## Salmo salar LOC106571394 – Plasminogen

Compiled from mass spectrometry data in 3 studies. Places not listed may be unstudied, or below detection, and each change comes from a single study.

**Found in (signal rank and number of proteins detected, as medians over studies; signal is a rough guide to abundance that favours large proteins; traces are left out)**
  blood plasma [rank 36 of 370 (1 study)]
  blood serum [rank 50 of 440 (1 study)]
  pituitary gland [rank 3300 of 9400 (1 study)]